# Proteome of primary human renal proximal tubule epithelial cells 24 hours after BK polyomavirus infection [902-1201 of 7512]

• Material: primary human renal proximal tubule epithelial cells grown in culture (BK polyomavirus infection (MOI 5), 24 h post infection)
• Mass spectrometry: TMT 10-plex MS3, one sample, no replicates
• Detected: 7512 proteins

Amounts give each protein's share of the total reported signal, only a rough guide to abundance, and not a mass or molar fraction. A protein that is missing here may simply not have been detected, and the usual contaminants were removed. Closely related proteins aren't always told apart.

| Symbol | Name | Matched species | Amount (%) |
| --- | --- | --- | --- |
| NUP155 | Nuclear pore complex protein Nup155 | Homo sapiens | 0.025 |
| MICAL2 | [F-actin]-monooxygenase MICAL2 | Homo sapiens | 0.025 |
| PTPN11 | Tyrosine-protein phosphatase non-receptor type 11 | Homo sapiens | 0.025 |
| LETM1 | Mitochondrial proton/calcium exchanger protein | Homo sapiens | 0.025 |
| TTC1 | Tetratricopeptide repeat protein 1 | Homo sapiens | 0.025 |
| SEC16A | Protein transport protein Sec16A | Homo sapiens | 0.025 |
| DNM3 | Dynamin-3 | Homo sapiens | 0.025 |
| FUBP1 | Far upstream element-binding protein 1 | Homo sapiens | 0.025 |
| DDX19B | ATP-dependent RNA helicase DDX19B | Homo sapiens | 0.025 |
| RECQL | ATP-dependent DNA helicase Q1 | Homo sapiens | 0.025 |
| POLDIP3 | Polymerase delta-interacting protein 3 | Homo sapiens | 0.025 |
| DAB2 | Disabled homolog 2 | Homo sapiens | 0.025 |
| FBN1 | Fibrillin-1 | Homo sapiens | 0.025 |
| ANKRD17 | Ankyrin repeat domain-containing protein 17 | Homo sapiens | 0.025 |
| RAB11FIP5 | Rab11 family-interacting protein 5 | Homo sapiens | 0.025 |
| RSL1D1 | Ribosomal L1 domain-containing protein 1 | Homo sapiens | 0.025 |
| DLST | Dihydrolipoyllysine-residue succinyltransferase component of 2-oxoglutarate dehydrogenase complex, mitochondrial | Homo sapiens | 0.025 |
| PRPF3 | U4/U6 small nuclear ribonucleoprotein Prp3 | Homo sapiens | 0.025 |
| CLASP2 | CLIP-associating protein 2 | Homo sapiens | 0.025 |
| NMT2 | Glycylpeptide N-tetradecanoyltransferase 2 | Homo sapiens | 0.025 |
| HMOX1 | Heme oxygenase 1 | Homo sapiens | 0.025 |
| RPL23A | Large ribosomal subunit protein uL23 | Homo sapiens | 0.025 |
| EMC1 | ER membrane protein complex subunit 1 | Homo sapiens | 0.025 |
| PBRM1 | Protein polybromo-1 | Homo sapiens | 0.025 |
| EHD4 | EH domain-containing protein 4 | Homo sapiens | 0.025 |
| MOV10 | Helicase MOV-10 | Homo sapiens | 0.025 |
| PREP | Prolyl endopeptidase | Homo sapiens | 0.025 |
| PLOD3 | Multifunctional procollagen lysine hydroxylase and glycosyltransferase LH3 | Homo sapiens | 0.025 |
| NUP50 | Nuclear pore complex protein Nup50 | Homo sapiens | 0.025 |
| ATP2B1 | Plasma membrane calcium-transporting ATPase 1 | Homo sapiens | 0.025 |
| PPM1B | Protein phosphatase 1B | Homo sapiens | 0.025 |
| DNAJA2 | DnaJ homolog subfamily A member 2 | Homo sapiens | 0.025 |
| SLFN5 | Schlafen family member 5 | Homo sapiens | 0.025 |
| DIS3 | Exosome complex exonuclease RRP44 | Homo sapiens | 0.025 |
| ANXA11 | Annexin A11 | Homo sapiens | 0.025 |
| CARS1 | Cysteine--tRNA ligase, cytoplasmic | Homo sapiens | 0.025 |
| VPS41 | Vacuolar protein sorting-associated protein 41 homolog | Homo sapiens | 0.025 |
| SLC25A24 | Mitochondrial adenyl nucleotide antiporter SLC25A24 | Homo sapiens | 0.025 |
| SDF4 | 45 kDa calcium-binding protein | Homo sapiens | 0.024 |
| PFKM | ATP-dependent 6-phosphofructokinase, muscle type | Homo sapiens | 0.024 |
| SMS | Spermine synthase | Homo sapiens | 0.024 |
| KIF21A | Kinesin-like protein KIF21A | Homo sapiens | 0.024 |
| UBA2 | SUMO-activating enzyme subunit 2 | Homo sapiens | 0.024 |
| AIMP1 | Aminoacyl tRNA synthase complex-interacting multifunctional protein 1 | Homo sapiens | 0.024 |
| VWA8 | von Willebrand factor A domain-containing protein 8 | Homo sapiens | 0.024 |
| ERAP2 | Endoplasmic reticulum aminopeptidase 2 | Homo sapiens | 0.024 |
| SRP9 | Signal recognition particle 9 kDa protein | Homo sapiens | 0.024 |
| PLEKHA5 | Pleckstrin homology domain-containing family A member 5 | Homo sapiens | 0.024 |
| PLS1 | Plastin-1 | Homo sapiens | 0.024 |
| TMED10 | Transmembrane emp24 domain-containing protein 10 | Homo sapiens | 0.024 |
| BUB3 | Mitotic checkpoint protein BUB3 | Homo sapiens | 0.024 |
| AGPS | Alkyldihydroxyacetonephosphate synthase, peroxisomal | Homo sapiens | 0.024 |
| TKFC | Triokinase/FMN cyclase | Homo sapiens | 0.024 |
| XPO5 | Exportin-5 | Homo sapiens | 0.024 |
| UQCRC1 | Cytochrome b-c1 complex subunit 1, mitochondrial | Homo sapiens | 0.024 |
| PRPF19 | Pre-mRNA-processing factor 19 | Homo sapiens | 0.024 |
| SIPA1L3 | Signal-induced proliferation-associated 1-like protein 3 | Homo sapiens | 0.024 |
| KIAA1217 | Sickle tail protein homolog | Homo sapiens | 0.024 |
| STAT3 | Signal transducer and activator of transcription 3 | Homo sapiens | 0.024 |
| PPP2R3A | Serine/threonine-protein phosphatase 2A regulatory subunit B'' subunit alpha | Homo sapiens | 0.024 |
| KMT2A | Histone-lysine N-methyltransferase 2A | Homo sapiens | 0.024 |
| PDIA6 | Protein disulfide-isomerase A6 | Homo sapiens | 0.024 |
| PAK4 | Serine/threonine-protein kinase PAK 4 | Homo sapiens | 0.024 |
| P4HA2 | Prolyl 4-hydroxylase subunit alpha-2 | Homo sapiens | 0.024 |
| CCDC25 | Coiled-coil domain-containing protein 25 | Homo sapiens | 0.024 |
| PDZD8 | PDZ domain-containing protein 8 | Homo sapiens | 0.024 |
| SUPT5H | Transcription elongation factor SPT5 | Homo sapiens | 0.024 |
| VBP1 | Prefoldin subunit 3 | Homo sapiens | 0.024 |
| SERPINB6 | Serpin B6 | Homo sapiens | 0.024 |
| ZFR | Zinc finger RNA-binding protein | Homo sapiens | 0.024 |
| YBX1 | Y-box-binding protein 1 | Homo sapiens | 0.024 |
| RAB13 | Ras-related protein Rab-13 | Homo sapiens | 0.024 |
| SEC23B | Protein transport protein Sec23B | Homo sapiens | 0.024 |
| PXN | Paxillin | Homo sapiens | 0.024 |
| EPS15L1 | Epidermal growth factor receptor substrate 15-like 1 | Homo sapiens | 0.024 |
| KIF15 | Kinesin-like protein KIF15 | Homo sapiens | 0.024 |
| DNAJC3 | DnaJ homolog subfamily C member 3 | Homo sapiens | 0.024 |
| DSG2 | Desmoglein-2 | Homo sapiens | 0.024 |
| COPS2 | COP9 signalosome complex subunit 2 | Homo sapiens | 0.024 |
| SEC24C | Protein transport protein Sec24C | Homo sapiens | 0.024 |
| PSMC4 | 26S proteasome regulatory subunit 6B | Homo sapiens | 0.024 |
| KLC1 | Kinesin light chain 1 | Homo sapiens | 0.024 |
| TXNL1 | Thioredoxin-like protein 1 | Homo sapiens | 0.024 |
| PCM1 | Pericentriolar material 1 protein | Homo sapiens | 0.024 |
| SHTN1 | Shootin-1 | Homo sapiens | 0.024 |
| WDR3 | WD repeat-containing protein 3 | Homo sapiens | 0.024 |
| P4HA1 | Prolyl 4-hydroxylase subunit alpha-1 | Homo sapiens | 0.024 |
| ETFA | Electron transfer flavoprotein subunit alpha, mitochondrial | Homo sapiens | 0.024 |
| TRRAP | Transformation/transcription domain-associated protein | Homo sapiens | 0.023 |
| APP | Amyloid-beta precursor protein | Homo sapiens | 0.023 |
| USO1 | General vesicular transport factor p115 | Homo sapiens | 0.023 |
| RAPH1 | Ras-associated and pleckstrin homology domains-containing protein 1 | Homo sapiens | 0.023 |
| RBM14 | RNA-binding protein 14 | Homo sapiens | 0.023 |
| SEC23A | Protein transport protein Sec23A | Homo sapiens | 0.023 |
| MAPK1 | Mitogen-activated protein kinase 1 | Homo sapiens | 0.023 |
| G3BP2 | Ras GTPase-activating protein-binding protein 2 | Homo sapiens | 0.023 |
| RSF1 | Remodeling and spacing factor 1 | Homo sapiens | 0.023 |
| CDC42BPA | Serine/threonine-protein kinase MRCK alpha | Homo sapiens | 0.023 |
| TXNDC5 | Thioredoxin domain-containing protein 5 | Homo sapiens | 0.023 |
| PES1 | Pescadillo homolog | Homo sapiens | 0.023 |
| FUCA2 | Plasma alpha-L-fucosidase | Homo sapiens | 0.023 |
| RNF40 | E3 ubiquitin-protein ligase BRE1B | Homo sapiens | 0.023 |
| YTHDC2 | 3'-5' RNA helicase YTHDC2 | Homo sapiens | 0.023 |
| DDT | D-dopachrome decarboxylase | Homo sapiens | 0.023 |
| PTER | N-acetyltaurine hydrolase | Homo sapiens | 0.023 |
| NUP210 | Nuclear pore membrane glycoprotein 210 | Homo sapiens | 0.023 |
| DGLUCY | D-glutamate cyclase, mitochondrial | Homo sapiens | 0.023 |
| MACROH2A1 | Core histone macro-H2A.1 | Homo sapiens | 0.023 |
| ZNF622 | Cytoplasmic 60S subunit biogenesis factor ZNF622 | Homo sapiens | 0.023 |
| ERP44 | Endoplasmic reticulum resident protein 44 | Homo sapiens | 0.023 |
| PLPBP | Pyridoxal phosphate homeostasis protein | Homo sapiens | 0.023 |
| NOP58 | Nucleolar protein 58 | Homo sapiens | 0.023 |
| VDAC2 | Non-selective voltage-gated ion channel VDAC2 | Homo sapiens | 0.023 |
| PRRC2B | Protein PRRC2B | Homo sapiens | 0.023 |
| EXOC1 | Exocyst complex component 1 | Homo sapiens | 0.023 |
| SUGT1 | Protein SGT1 homolog | Homo sapiens | 0.023 |
| EHD1 | EH domain-containing protein 1 | Homo sapiens | 0.023 |
| POLR3A | DNA-directed RNA polymerase III subunit RPC1 | Homo sapiens | 0.023 |
| GRPEL1 | GrpE protein homolog 1, mitochondrial | Homo sapiens | 0.023 |
| EDC4 | Enhancer of mRNA-decapping protein 4 | Homo sapiens | 0.023 |
| SYAP1 | Synapse-associated protein 1 | Homo sapiens | 0.023 |
| NAA10 | N-alpha-acetyltransferase 10 | Homo sapiens | 0.023 |
| CPSF6 | Cleavage and polyadenylation specificity factor subunit 6 | Homo sapiens | 0.023 |
| DDX50 | ATP-dependent RNA helicase DDX50 | Homo sapiens | 0.023 |
| PLAA | Phospholipase A-2-activating protein | Homo sapiens | 0.023 |
| KIFBP | KIF-binding protein | Homo sapiens | 0.023 |
| ATP6V1C1 | V-type proton ATPase subunit C 1 | Homo sapiens | 0.023 |
| ERLIN2 | Erlin-2 | Homo sapiens | 0.023 |
| STOML2 | Stomatin-like protein 2, mitochondrial | Homo sapiens | 0.023 |
| SART3 | Spliceosome associated factor 3, U4/U6 recycling protein | Homo sapiens | 0.023 |
| RCN2 | Reticulocalbin-2 | Homo sapiens | 0.023 |
| AKR1C3 | Aldo-keto reductase family 1 member C3 | Homo sapiens | 0.023 |
| CUL4B | Cullin-4B | Homo sapiens | 0.023 |
| CDCP1 | CUB domain-containing protein 1 | Homo sapiens | 0.023 |
| PRKAA1 | 5'-AMP-activated protein kinase catalytic subunit alpha-1 | Homo sapiens | 0.023 |
| KIF1B | Kinesin-like protein KIF1B | Homo sapiens | 0.023 |
| NOTCH2 | Neurogenic locus notch homolog protein 2 | Homo sapiens | 0.023 |
| PSMA4 | Proteasome subunit alpha type-4 | Homo sapiens | 0.023 |
| UMPS | Uridine 5'-monophosphate synthase | Homo sapiens | 0.023 |
| ASH2L | Set1/Ash2 histone methyltransferase complex subunit ASH2 | Homo sapiens | 0.023 |
| AK3 | GTP:AMP phosphotransferase AK3, mitochondrial | Homo sapiens | 0.023 |
| IGF2BP2 | Insulin-like growth factor 2 mRNA-binding protein 2 | Homo sapiens | 0.023 |
| RPL18 | 60S ribosomal protein L18 | Homo sapiens | 0.023 |
| API5 | Apoptosis inhibitor 5 | Homo sapiens | 0.023 |
| DHX29 | ATP-dependent RNA helicase DHX29 | Homo sapiens | 0.023 |
| GTF3C1 | General transcription factor 3C polypeptide 1 | Homo sapiens | 0.023 |
| PIK3C2A | Phosphatidylinositol 4-phosphate 3-kinase C2 domain-containing subunit alpha | Homo sapiens | 0.023 |
| NEFM | Neurofilament medium polypeptide | Homo sapiens | 0.023 |
| HLTF | Helicase-like transcription factor | Homo sapiens | 0.023 |
| ACADS | Short-chain specific acyl-CoA dehydrogenase, mitochondrial | Homo sapiens | 0.023 |
| ADNP | Activity-dependent neuroprotector homeobox protein | Homo sapiens | 0.023 |
| VCPIP1 | Deubiquitinating protein VCPIP1 | Homo sapiens | 0.023 |
| STXBP2 | Syntaxin-binding protein 2 | Homo sapiens | 0.023 |
| ASPH | Aspartyl/asparaginyl beta-hydroxylase | Homo sapiens | 0.023 |
| Large | Large T antigen | BK polyomavirus | 0.023 |
| ADAM10 | Disintegrin and metalloproteinase domain-containing protein 10 | Homo sapiens | 0.022 |
| IGF2BP3 | Insulin-like growth factor 2 mRNA-binding protein 3 | Homo sapiens | 0.022 |
| EHBP1 | EH domain-binding protein 1 | Homo sapiens | 0.022 |
| PRKAR2A | cAMP-dependent protein kinase type II-alpha regulatory subunit | Homo sapiens | 0.022 |
| ZC3H7B | Zinc finger CCCH domain-containing protein 7B | Homo sapiens | 0.022 |
| CDV3 | Protein CDV3 homolog | Homo sapiens | 0.022 |
| PAK2 | Serine/threonine-protein kinase PAK 2 | Homo sapiens | 0.022 |
| PSMC6 | 26S proteasome regulatory subunit 10B | Homo sapiens | 0.022 |
| RUVBL1 | RuvB-like 1 | Homo sapiens | 0.022 |
| CYFIP2 | Cytoplasmic FMR1-interacting protein 2 | Homo sapiens | 0.022 |
| CCDC22 | Coiled-coil domain-containing protein 22 | Homo sapiens | 0.022 |
| PATJ | InaD-like protein | Homo sapiens | 0.022 |
| MTOR | Serine/threonine-protein kinase mTOR | Homo sapiens | 0.022 |
| YWHAB | 14-3-3 protein beta/alpha | Homo sapiens | 0.022 |
| SUCLA2 | Succinate--CoA ligase [ADP-forming] subunit beta, mitochondrial | Homo sapiens | 0.022 |
| ENPEP | Glutamyl aminopeptidase | Homo sapiens | 0.022 |
| PTPN12 | Tyrosine-protein phosphatase non-receptor type 12 | Homo sapiens | 0.022 |
| BASP1 | Brain acid soluble protein 1 | Homo sapiens | 0.022 |
| ANKHD1 | Ankyrin repeat and KH domain-containing protein 1 | Homo sapiens | 0.022 |
| RPS18 | Small ribosomal subunit protein uS13 | Homo sapiens | 0.022 |
| PICALM | Phosphatidylinositol-binding clathrin assembly protein | Homo sapiens | 0.022 |
| USP47 | Ubiquitin carboxyl-terminal hydrolase 47 | Homo sapiens | 0.022 |
| CEP55 | Centrosomal protein of 55 kDa | Homo sapiens | 0.022 |
| TPX2 | Targeting protein for Xklp2 | Homo sapiens | 0.022 |
| INPPL1 | Phosphatidylinositol 3,4,5-trisphosphate 5-phosphatase 2 | Homo sapiens | 0.022 |
| PLCB3 | 1-phosphatidylinositol 4,5-bisphosphate phosphodiesterase beta-3 | Homo sapiens | 0.022 |
| PTPN13 | Tyrosine-protein phosphatase non-receptor type 13 | Homo sapiens | 0.022 |
| TANC2 | Protein TANC2 | Homo sapiens | 0.022 |
| KIF11 | Kinesin-like protein KIF11 | Homo sapiens | 0.022 |
| GDA | Guanine deaminase | Homo sapiens | 0.022 |
| NUP133 | Nuclear pore complex protein Nup133 | Homo sapiens | 0.022 |
| BRD4 | Bromodomain-containing protein 4 | Homo sapiens | 0.022 |
| TP53I3 | Quinone oxidoreductase PIG3 | Homo sapiens | 0.022 |
| IQGAP3 | Ras GTPase-activating-like protein IQGAP3 | Homo sapiens | 0.022 |
| FARSA | Phenylalanine--tRNA ligase alpha subunit | Homo sapiens | 0.022 |
| CBR1 | Carbonyl reductase [NADPH] 1 | Homo sapiens | 0.022 |
| PLCG1 | 1-phosphatidylinositol 4,5-bisphosphate phosphodiesterase gamma-1 | Homo sapiens | 0.022 |
| ARHGAP5 | Rho GTPase-activating protein 5 | Homo sapiens | 0.022 |
| SCP2 | Sterol carrier protein 2 | Homo sapiens | 0.022 |
| IDH3B | Isocitrate dehydrogenase [NAD] subunit beta, mitochondrial | Homo sapiens | 0.022 |
| WDR44 | WD repeat-containing protein 44 | Homo sapiens | 0.022 |
| DGKA | Diacylglycerol kinase alpha | Homo sapiens | 0.022 |
| AHCYL2 | Adenosylhomocysteinase 3 | Homo sapiens | 0.022 |
| FLOT2 | Flotillin-2 | Homo sapiens | 0.022 |
| PRDX5 | Peroxiredoxin-5, mitochondrial | Homo sapiens | 0.022 |
| UPF2 | Regulator of nonsense transcripts 2 | Homo sapiens | 0.022 |
| MMP14 | Matrix metalloproteinase-14 | Homo sapiens | 0.022 |
| BAZ1A | Bromodomain adjacent to zinc finger domain protein 1A | Homo sapiens | 0.022 |
| ELAC2 | Zinc phosphodiesterase ELAC protein 2 | Homo sapiens | 0.022 |
| IARS2 | Isoleucine--tRNA ligase, mitochondrial | Homo sapiens | 0.022 |
| KNTC1 | Kinetochore-associated protein 1 | Homo sapiens | 0.022 |
| CAMSAP2 | Calmodulin-regulated spectrin-associated protein 2 | Homo sapiens | 0.022 |
| ESYT2 | Extended synaptotagmin-2 | Homo sapiens | 0.022 |
| SUGP2 | SURP and G-patch domain-containing protein 2 | Homo sapiens | 0.022 |
| INTS1 | Integrator complex subunit 1 | Homo sapiens | 0.022 |
| MAOB | Amine oxidase [flavin-containing] B | Homo sapiens | 0.022 |
| KIF4A | Chromosome-associated kinesin KIF4A | Homo sapiens | 0.022 |
| TMF1 | TATA element modulatory factor | Homo sapiens | 0.022 |
| MTHFD1L | Monofunctional C1-tetrahydrofolate synthase, mitochondrial | Homo sapiens | 0.022 |
| RPL15 | Large ribosomal subunit protein eL15 | Homo sapiens | 0.021 |
| SCIN | Scinderin | Homo sapiens | 0.021 |
| EVPL | Envoplakin | Homo sapiens | 0.021 |
| CRAT | Carnitine O-acetyltransferase | Homo sapiens | 0.021 |
| TAGLN | Transgelin | Homo sapiens | 0.021 |
| SUCLG1 | Succinate--CoA ligase [ADP/GDP-forming] subunit alpha, mitochondrial | Homo sapiens | 0.021 |
| EPHA2 | Ephrin type-A receptor 2 | Homo sapiens | 0.021 |
| ARHGDIA | Rho GDP-dissociation inhibitor 1 | Homo sapiens | 0.021 |
| SUB1 | Activated RNA polymerase II transcriptional coactivator p15 | Homo sapiens | 0.021 |
| HDGFL2 | Hepatoma-derived growth factor-related protein 2 | Homo sapiens | 0.021 |
| FMNL2 | Formin-like protein 2 | Homo sapiens | 0.021 |
| CEP170B | Centrosomal protein of 170 kDa protein B | Homo sapiens | 0.021 |
| SART1 | U4/U6.U5 tri-snRNP-associated protein 1 | Homo sapiens | 0.021 |
| PAPSS1 | Bifunctional 3'-phosphoadenosine 5'-phosphosulfate synthase 1 | Homo sapiens | 0.021 |
| BAG3 | BAG family molecular chaperone regulator 3 | Homo sapiens | 0.021 |
| DNAJC7 | DnaJ homolog subfamily C member 7 | Homo sapiens | 0.021 |
| KPNA3 | Importin subunit alpha-4 | Homo sapiens | 0.021 |
| ZMYND8 | MYND-type zinc finger-containing chromatin reader ZMYND8 | Homo sapiens | 0.021 |
| CAMSAP1 | Calmodulin-regulated spectrin-associated protein 1 | Homo sapiens | 0.021 |
| PITPNB | Phosphatidylinositol transfer protein beta isoform | Homo sapiens | 0.021 |
| ATP1B1 | Sodium/potassium-transporting ATPase subunit beta-1 | Homo sapiens | 0.021 |
| SNX9 | Sorting nexin-9 | Homo sapiens | 0.021 |
| EIF4H | Eukaryotic translation initiation factor 4H | Homo sapiens | 0.021 |
| APEX1 | DNA repair nuclease/redox regulator APEX1 | Homo sapiens | 0.021 |
| PACS1 | Phosphofurin acidic cluster sorting protein 1 | Homo sapiens | 0.021 |
| ITPR1 | Inositol 1,4,5-trisphosphate-gated calcium channel ITPR1 | Homo sapiens | 0.021 |
| QDPR | Dihydropteridine reductase | Homo sapiens | 0.021 |
| CIP2A | Protein CIP2A | Homo sapiens | 0.021 |
| LUC7L3 | Luc7-like protein 3 | Homo sapiens | 0.021 |
| BZW2 | eIF5-mimic protein 1 | Homo sapiens | 0.021 |
| AP1B1 | AP-1 complex subunit beta-1 | Homo sapiens | 0.021 |
| PSMA6 | Proteasome subunit alpha type-6 | Homo sapiens | 0.021 |
| CASP6 | Caspase-6 | Homo sapiens | 0.021 |
| NOL6 | Nucleolar protein 6 | Homo sapiens | 0.021 |
| USP4 | Ubiquitin carboxyl-terminal hydrolase 4 | Homo sapiens | 0.021 |
| DMXL1 | DmX-like protein 1 | Homo sapiens | 0.021 |
| EIF2AK2 | Interferon-induced, double-stranded RNA-activated protein kinase | Homo sapiens | 0.021 |
| HADH | Hydroxyacyl-coenzyme A dehydrogenase, mitochondrial | Homo sapiens | 0.021 |
| ARHGAP18 | Rho GTPase-activating protein 18 | Homo sapiens | 0.021 |
| CA2 | Carbonic anhydrase 2 | Homo sapiens | 0.021 |
| METAP1 | Methionine aminopeptidase 1 | Homo sapiens | 0.021 |
| RPSA | Small ribosomal subunit protein uS2 | Homo sapiens | 0.021 |
| GFM1 | Elongation factor G, mitochondrial | Homo sapiens | 0.021 |
| FMNL3 | Formin-like protein 3 | Homo sapiens | 0.021 |
| PSMA3 | Proteasome subunit alpha type-3 | Homo sapiens | 0.021 |
| SRP68 | Signal recognition particle subunit SRP68 | Homo sapiens | 0.021 |
| COG2 | Conserved oligomeric Golgi complex subunit 2 | Homo sapiens | 0.021 |
| EIF5A | Eukaryotic translation initiation factor 5A-1 | Homo sapiens | 0.021 |
| SAR1B | Small COPII coat GTPase SAR1B | Homo sapiens | 0.021 |
| PSMA7 | Proteasome subunit alpha type-7 | Homo sapiens | 0.021 |
| AHSA1 | Activator of 90 kDa heat shock protein ATPase homolog 1 | Homo sapiens | 0.021 |
| GNPDA1 | Glucosamine-6-phosphate isomerase 1 | Homo sapiens | 0.021 |
| MPRIP | Myosin phosphatase Rho-interacting protein | Homo sapiens | 0.021 |
| PSMB1 | Proteasome subunit beta type-1 | Homo sapiens | 0.021 |
| NRCAM | Neuronal cell adhesion molecule | Homo sapiens | 0.021 |
| NUDT9 | ADP-ribose pyrophosphatase, mitochondrial | Homo sapiens | 0.021 |
| KIF13B | Kinesin-like protein KIF13B | Homo sapiens | 0.021 |
| PRMT5 | Protein arginine N-methyltransferase 5 | Homo sapiens | 0.021 |
| PUM3 | Pumilio homolog 3 | Homo sapiens | 0.021 |
| TXLNA | Alpha-taxilin | Homo sapiens | 0.021 |
| RFC5 | Replication factor C subunit 5 | Homo sapiens | 0.021 |
| RAC1 | Ras-related C3 botulinum toxin substrate 1 | Homo sapiens | 0.021 |
| RTN4 | Reticulon-4 | Homo sapiens | 0.021 |
| LUC7L2 | Putative RNA-binding protein Luc7-like 2 | Homo sapiens | 0.021 |
| RAB3GAP2 | Rab3 GTPase-activating protein non-catalytic subunit | Homo sapiens | 0.021 |
| DIP2B | Disco-interacting protein 2 homolog B | Homo sapiens | 0.021 |
| NSD2 | Histone-lysine N-methyltransferase NSD2 | Homo sapiens | 0.021 |
| USP15 | Ubiquitin carboxyl-terminal hydrolase 15 | Homo sapiens | 0.021 |
| RIF1 | Telomere-associated protein RIF1 | Homo sapiens | 0.021 |
| PAPOLA | Poly(A) polymerase alpha | Homo sapiens | 0.021 |
| ELP1 | Elongator complex protein 1 | Homo sapiens | 0.021 |
| PCCA | Propionyl-CoA carboxylase alpha chain, mitochondrial | Homo sapiens | 0.021 |
| TXNDC9 | Thioredoxin domain-containing protein 9 | Homo sapiens | 0.021 |
| NOP14 | Nucleolar protein 14 | Homo sapiens | 0.02 |
| RNF20 | E3 ubiquitin-protein ligase BRE1A | Homo sapiens | 0.02 |
| GBA1 | Lysosomal acid glucosylceramidase | Homo sapiens | 0.02 |
| RPS6KA3 | Ribosomal protein S6 kinase alpha-3 | Homo sapiens | 0.02 |
| USP10 | Ubiquitin carboxyl-terminal hydrolase 10 | Homo sapiens | 0.02 |
| CHD1 | Chromodomain-helicase-DNA-binding protein 1 | Homo sapiens | 0.02 |
| SOD2 | Superoxide dismutase [Mn], mitochondrial | Homo sapiens | 0.02 |
| TUBB | Tubulin beta chain | Homo sapiens | 0.02 |
| ENO2 | Gamma-enolase | Homo sapiens | 0.02 |
| CRTAP | Cartilage-associated protein | Homo sapiens | 0.02 |
| ATP13A1 | Endoplasmic reticulum transmembrane helix translocase | Homo sapiens | 0.02 |
| SNW1 | SNW domain-containing protein 1 | Homo sapiens | 0.02 |
| CDH6 | Cadherin-6 | Homo sapiens | 0.02 |